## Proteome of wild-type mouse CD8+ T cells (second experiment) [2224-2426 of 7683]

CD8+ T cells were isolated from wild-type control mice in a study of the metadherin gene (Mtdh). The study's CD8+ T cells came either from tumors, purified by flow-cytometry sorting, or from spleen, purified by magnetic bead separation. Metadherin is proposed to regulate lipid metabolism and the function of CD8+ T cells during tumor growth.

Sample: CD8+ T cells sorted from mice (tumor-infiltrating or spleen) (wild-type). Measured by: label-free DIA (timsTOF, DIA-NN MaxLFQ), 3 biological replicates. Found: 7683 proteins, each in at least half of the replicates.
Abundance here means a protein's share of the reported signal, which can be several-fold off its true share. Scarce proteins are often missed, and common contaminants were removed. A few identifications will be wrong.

| rank | symbol | description | amount (ppm) |
| --- | --- | --- | --- |
| 2224 | Dync1li2 | Cytoplasmic dynein 1 light intermediate chain 2 | 90 |
| 2225 | Tjap1 | Tight junction-associated protein 1 | 90 |
| 2226 | Abcb7 | Iron-sulfur clusters transporter ABCB7, mitochondrial | 90 |
| 2227 | Myo1f | Unconventional myosin-If | 90 |
| 2228 | Abcc1 | Multidrug resistance-associated protein 1 | 90 |
| 2229 | Trappc10 | Trafficking protein particle complex subunit 10 | 89 |
| 2230 | Rab31 | Ras-related protein Rab-31 | 89 |
| 2231 | Gcsh | Glycine cleavage system H protein, mitochondrial | 89 |
| 2232 | Ppp1r10 | Serine/threonine-protein phosphatase 1 regulatory subunit 10 | 89 |
| 2233 | Vac14 | Protein VAC14 homolog | 89 |
| 2234 | Isg20l2 | Interferon-stimulated 20 kDa exonuclease-like 2 | 89 |
| 2235 | Eif5b | Eukaryotic translation initiation factor 5B | 89 |
| 2236 | Oas3 | 2'-5'-oligoadenylate synthase 3 | 89 |
| 2237 | Ngp | Neutrophilic granule protein | 89 |
| 2238 | Npepl1 | Probable aminopeptidase NPEPL1 | 89 |
| 2239 | Atxn2l | Ataxin-2-like protein | 89 |
| 2240 | Cdkal1 | Threonylcarbamoyladenosine tRNA methylthiotransferase | 89 |
| 2241 | Prrc1 | Protein PRRC1 | 89 |
| 2242 | Creb1 | Cyclic AMP-responsive element-binding protein 1 | 89 |
| 2243 | Lpp | Lipoma-preferred partner homolog | 89 |
| 2244 | P4ha2 | Prolyl 4-hydroxylase subunit alpha-2 | 89 |
| 2245 | Kdm1a | Lysine-specific histone demethylase 1A | 89 |
| 2246 | Sugp1 | SURP and G-patch domain-containing protein 1 | 89 |
| 2247 | Nmes1 | Normal mucosa of esophagus-specific gene 1 protein | 89 |
| 2248 | Exosc2 | Exosome complex component RRP4 | 89 |
| 2249 | Ebna1bp2 | Probable rRNA-processing protein EBP2 | 89 |
| 2250 | Apobec3 | DNA dC->dU-editing enzyme APOBEC-3 | 89 |
| 2251 | Get4 | Golgi to ER traffic protein 4 homolog | 89 |
| 2252 | Ppp6r3 | Serine/threonine-protein phosphatase 6 regulatory subunit 3 | 89 |
| 2253 | Rab3il1 | Guanine nucleotide exchange factor for Rab-3A | 88 |
| 2254 | Pip4k2c | Phosphatidylinositol 5-phosphate 4-kinase type-2 gamma | 88 |
| 2255 | Ikbip | Inhibitor of nuclear factor kappa-B kinase-interacting protein | 88 |
| 2256 | Rock2 | Rho-associated protein kinase 2 | 88 |
| 2257 | Atg3 | Ubiquitin-like-conjugating enzyme ATG3 | 88 |
| 2258 | Arpc5l | Actin-related protein 2/3 complex subunit 5-like protein | 88 |
| 2259 | Gyg1 | Glycogenin-1 | 88 |
| 2260 | Bag1 | BAG family molecular chaperone regulator 1 | 88 |
| 2261 | Gns | N-acetylglucosamine-6-sulfatase | 88 |
| 2262 | Cox5a | Cytochrome c oxidase subunit 5A, mitochondrial | 88 |
| 2263 | Vps28 | Vacuolar protein sorting-associated protein 28 homolog | 88 |
| 2264 | Myo18a | Unconventional myosin-XVIIIa | 88 |
| 2265 | Ctdp1 | RNA polymerase II subunit A C-terminal domain phosphatase | 88 |
| 2266 | P2rx7 | P2X purinoceptor 7 | 88 |
| 2267 | Orc3 | Origin recognition complex subunit 3 | 88 |
| 2268 | Nsdhl | Sterol-4-alpha-carboxylate 3-dehydrogenase, decarboxylating | 88 |
| 2269 | Tmed4 | Transmembrane emp24 domain-containing protein 4 | 88 |
| 2270 | Larp1 | La-related protein 1 | 88 |
| 2271 | Gstz1 | Maleylacetoacetate isomerase | 88 |
| 2272 | Tox4 | TOX high mobility group box family member 4 | 88 |
| 2273 | Unc93b1 | Protein unc-93 homolog B1 | 88 |
| 2274 | Exosc1 | Exosome complex component CSL4 | 88 |
| 2275 | Vps26c | Vacuolar protein sorting-associated protein 26C | 88 |
| 2276 | Iqgap2 | Ras GTPase-activating-like protein IQGAP2 | 88 |
| 2277 | Brd2 | Bromodomain-containing protein 2 | 88 |
| 2278 | Celf1 | CUGBP Elav-like family member 1 | 88 |
| 2279 | Plekho2 | Pleckstrin homology domain-containing family O member 2 | 87 |
| 2280 | Arl8a | ADP-ribosylation factor-like protein 8A | 87 |
| 2281 | Prp4k | Serine/threonine-protein kinase PRP4 homolog | 87 |
| 2282 | Creld2 | Protein disulfide isomerase Creld2 | 87 |
| 2283 | Xpot | Exportin-T | 87 |
| 2284 | Parva | Alpha-parvin | 87 |
| 2285 | Mbnl3 | Muscleblind-like protein 3 | 87 |
| 2286 | Lactb2 | Endoribonuclease LACTB2 | 87 |
| 2287 | Niban1 | Protein Niban 1 | 87 |
| 2288 | Sipa1l1 | Signal-induced proliferation-associated 1-like protein 1 | 87 |
| 2289 | Cactin | Splicing factor Cactin | 87 |
| 2290 | Q9D937 | Uncharacterized protein C11orf98 homolog | 87 |
| 2291 | Mob4 | MOB-like protein phocein | 87 |
| 2292 | Dhcr7 | 7-dehydrocholesterol reductase | 87 |
| 2293 | Bysl | Bystin | 87 |
| 2294 | Msrb3 | Methionine-R-sulfoxide reductase B3, mitochondrial | 87 |
| 2295 | Hgs | Hepatocyte growth factor-regulated tyrosine kinase substrate | 87 |
| 2296 | Ppp4c | Serine/threonine-protein phosphatase 4 catalytic subunit | 87 |
| 2297 | Csnk2a1 | Casein kinase II subunit alpha | 87 |
| 2298 | Sirt2 | NAD-dependent protein deacetylase sirtuin-2 | 87 |
| 2299 | Pcnt | Pericentrin | 87 |
| 2300 | Nup50 | Nuclear pore complex protein Nup50 | 87 |
| 2301 | Paox | Peroxisomal N(1)-acetyl-spermine/spermidine oxidase | 87 |
| 2302 | Atp6ap1 | V-type proton ATPase subunit S1 | 87 |
| 2303 | Hfe | Hereditary hemochromatosis protein homolog | 87 |
| 2304 | Fech | Ferrochelatase, mitochondrial | 87 |
| 2305 | Nck1 | SH2/SH3 adapter protein Nck1 | 86 |
| 2306 | Lpcat3 | Lysophospholipid acyltransferase 5 | 86 |
| 2307 | Kank2 | KN motif and ankyrin repeat domain-containing protein 2 | 86 |
| 2308 | Agpat4 | 1-acyl-sn-glycerol-3-phosphate acyltransferase delta | 86 |
| 2309 | Ckap5 | Cytoskeleton-associated protein 5 | 86 |
| 2310 | Elp1 | Elongator complex protein 1 | 86 |
| 2311 | Sfn | 14-3-3 protein sigma | 86 |
| 2312 | Prpf40a | Pre-mRNA-processing factor 40 homolog A | 86 |
| 2313 | Erc1 | ELKS/Rab6-interacting/CAST family member 1 | 86 |
| 2314 | Sec63 | Translocation protein SEC63 homolog | 86 |
| 2315 | Gzmb | Granzyme B(G,H) | 86 |
| 2316 | Cul3 | Cullin-3 | 86 |
| 2317 | Bphl | Serine hydrolase BPHL | 86 |
| 2318 | Ric8a | Chaperone Ric-8A | 86 |
| 2319 | FRRS1 | Ferric-chelate reductase 1 | 86 |
| 2320 | Nt5e | 5'-nucleotidase | 86 |
| 2321 | Phka2 | Phosphorylase b kinase regulatory subunit alpha, liver isoform | 86 |
| 2322 | Pml | Protein PML | 86 |
| 2323 | Prpf4 | U4/U6 small nuclear ribonucleoprotein Prp4 | 86 |
| 2324 | Ppme1 | Protein phosphatase methylesterase 1 | 86 |
| 2325 | Bcap29 | B-cell receptor-associated protein 29 | 86 |
| 2326 | Lsm14a | Protein LSM14 homolog A | 86 |
| 2327 | Nrdc | Nardilysin | 86 |
| 2328 | Runx3 | Runt-related transcription factor 3 | 85 |
| 2329 | Otulinl | Inactive ubiquitin thioesterase OTULINL | 85 |
| 2330 | Sec23ip | SEC23-interacting protein | 85 |
| 2331 | Itga6 | Integrin alpha-6 | 85 |
| 2332 | Slc12a6 | Solute carrier family 12 member 6 | 85 |
| 2333 | Stk3 | Serine/threonine-protein kinase 3 | 85 |
| 2334 | Gtpbp1 | GTP-binding protein 1 | 85 |
| 2335 | Magt1 | Dolichyl-diphosphooligosaccharide--protein glycosyltransferase subunit MAGT1 | 85 |
| 2336 | Prkaa1 | 5'-AMP-activated protein kinase catalytic subunit alpha-1 | 85 |
| 2337 | Snx18 | Sorting nexin-18 | 84 |
| 2338 | Rufy1 | RUN and FYVE domain-containing protein 1 | 84 |
| 2339 | Akr7a2 | Aflatoxin B1 aldehyde reductase member 2 | 84 |
| 2340 | Noc2l | Nucleolar complex protein 2 homolog | 84 |
| 2341 | Iws1 | Protein IWS1 homolog | 84 |
| 2342 | Snx17 | Sorting nexin-17 | 84 |
| 2343 | Ppat | Amidophosphoribosyltransferase | 84 |
| 2344 | Igkc | Immunoglobulin kappa constant | 84 |
| 2345 | Dnajc7 | DnaJ homolog subfamily C member 7 | 84 |
| 2346 | Inpp1 | Inositol polyphosphate 1-phosphatase | 84 |
| 2347 | mt-Nd2 | NADH-ubiquinone oxidoreductase chain 2 | 84 |
| 2348 | Rida | 2-iminobutanoate/2-iminopropanoate deaminase | 84 |
| 2349 | Ppt2 | Lysosomal thioesterase PPT2 | 84 |
| 2350 | Cdkn2aip | CDKN2A-interacting protein | 84 |
| 2351 | Med19 | Mediator of RNA polymerase II transcription subunit 19 | 84 |
| 2352 | Morf4l2 | Mortality factor 4-like protein 2 | 84 |
| 2353 | Drg1 | Developmentally-regulated GTP-binding protein 1 | 84 |
| 2354 | Mecp2 | Methyl-CpG-binding protein 2 | 84 |
| 2355 | Golga5 | Golgin subfamily A member 5 | 84 |
| 2356 | Lamb1 | Laminin subunit beta-1 | 84 |
| 2357 | Ankib1 | Ankyrin repeat and IBR domain-containing protein 1 | 84 |
| 2358 | Mgst1 | Microsomal glutathione S-transferase 1 | 84 |
| 2359 | Poglut1 | Protein O-glucosyltransferase 1 | 84 |
| 2360 | Mrpl24 | Large ribosomal subunit protein uL24m | 84 |
| 2361 | Trim56 | E3 ubiquitin-protein ligase TRIM56 | 84 |
| 2362 | Fam98b | Protein FAM98B | 84 |
| 2363 | Eif2b3 | Translation initiation factor eIF2B subunit gamma | 84 |
| 2364 | Ak3 | GTP:AMP phosphotransferase AK3, mitochondrial | 84 |
| 2365 | Memo1 | Protein MEMO1 | 83 |
| 2366 | Seh1l | Nucleoporin SEH1 | 83 |
| 2367 | Relch | RAB11-binding protein RELCH | 83 |
| 2368 | Arfgap3 | ADP-ribosylation factor GTPase-activating protein 3 | 83 |
| 2369 | Pik3c2a | Phosphatidylinositol 4-phosphate 3-kinase C2 domain-containing subunit alpha | 83 |
| 2370 | Gapvd1 | GTPase-activating protein and VPS9 domain-containing protein 1 | 83 |
| 2371 | Clta | Clathrin light chain A | 83 |
| 2372 | Cd74 | H-2 class II histocompatibility antigen gamma chain | 83 |
| 2373 | Dock1 | Dedicator of cytokinesis protein 1 | 83 |
| 2374 | Lgals3bp | Galectin-3-binding protein | 83 |
| 2375 | Acy1 | Aminoacylase-1 | 83 |
| 2376 | Srrm1 | Serine/arginine repetitive matrix protein 1 | 83 |
| 2377 | Ptpn2 | Tyrosine-protein phosphatase non-receptor type 2 | 83 |
| 2378 | Sqstm1 | Sequestosome-1 | 83 |
| 2379 | Timm29 | Mitochondrial import inner membrane translocase subunit Tim29 | 83 |
| 2380 | Rfc4 | Replication factor C subunit 4 | 83 |
| 2381 | Ctps2 | CTP synthase 2 | 83 |
| 2382 | Gak | Cyclin-G-associated kinase | 83 |
| 2383 | Sipa1 | Signal-induced proliferation-associated protein 1 | 83 |
| 2384 | Rab6b | Ras-related protein Rab-6B | 83 |
| 2385 | Ankrd11 | Ankyrin repeat domain-containing protein 11 | 83 |
| 2386 | Vwa8 | von Willebrand factor A domain-containing protein 8 | 83 |
| 2387 | Ddx23 | Probable ATP-dependent RNA helicase DDX23 | 83 |
| 2388 | Wwp2 | NEDD4-like E3 ubiquitin-protein ligase WWP2 | 83 |
| 2389 | Sh3bgrl | Adapter Sh3bgrl | 83 |
| 2390 | Cd151 | CD151 antigen | 83 |
| 2391 | Scpep1 | Retinoid-inducible serine carboxypeptidase | 82 |
| 2392 | Bud31 | Protein BUD31 homolog | 82 |
| 2393 | Hgsnat | Heparan-alpha-glucosaminide N-acetyltransferase | 82 |
| 2394 | Srp54 | Signal recognition particle subunit SRP54 | 82 |
| 2395 | Vsir | V-type immunoglobulin domain-containing suppressor of T-cell activation | 82 |
| 2396 | Rbms1 | RNA-binding motif, single-stranded-interacting protein 1 | 82 |
| 2397 | Stn1 | CST complex subunit STN1 | 82 |
| 2398 | Scarb2 | Lysosome membrane protein 2 | 82 |
| 2399 | Pdlim7 | PDZ and LIM domain protein 7 | 82 |
| 2400 | Stx5 | Syntaxin-5 | 82 |
| 2401 | Polr2h | DNA-directed RNA polymerases I, II, and III subunit RPABC3 | 82 |
| 2402 | Piezo1 | Piezo-type mechanosensitive ion channel component 1 | 82 |
| 2403 | Pym1 | Partner of Y14 and mago | 82 |
| 2404 | Aak1 | AP2-associated protein kinase 1 | 82 |
| 2405 | Gpaa1 | GPI-anchor transamidase component GPAA1 | 82 |
| 2406 | Ap1s1 | AP-1 complex subunit sigma-1A | 82 |
| 2407 | Gzmc | Granzyme C | 82 |
| 2408 | Smarcd2 | SWI/SNF-related matrix-associated actin-dependent regulator of chromatin subfamily D member 2 | 82 |
| 2409 | Mrps18a | Large ribosomal subunit protein mL66 | 82 |
| 2410 | Arhgef7 | Rho guanine nucleotide exchange factor 7 | 82 |
| 2411 | Tspan31 | Tetraspanin-31 | 82 |
| 2412 | Fhl2 | Four and a half LIM domains protein 2 | 82 |
| 2413 | Gm2a | Ganglioside GM2 activator | 82 |
| 2414 | Cyb5r1 | NADH-cytochrome b5 reductase 1 | 82 |
| 2415 | Patz1 | POZ (BTB) and AT hook-containing zinc finger 1 | 82 |
| 2416 | Polr2e | DNA-directed RNA polymerases I, II, and III subunit RPABC1 | 82 |
| 2417 | Ppwd1 | Peptidylprolyl isomerase domain and WD repeat-containing protein 1 | 82 |
| 2418 | Dnm3 | Dynamin-3 | 82 |
| 2419 | Hook3 | Protein Hook homolog 3 | 82 |
| 2420 | Vps39 | Vam6/Vps39-like protein | 82 |
| 2421 | Clns1a | Methylosome subunit pICln | 82 |
| 2422 | Opa1 | Dynamin-like GTPase OPA1, mitochondrial | 81 |
| 2423 | Acsf2 | Medium-chain acyl-CoA ligase ACSF2, mitochondrial | 81 |
| 2424 | Tmem168 | Transmembrane protein 168 | 81 |
| 2425 | Trappc11 | Trafficking protein particle complex subunit 11 | 81 |
| 2426 | Mrps22 | Small ribosomal subunit protein mS22 | 81 |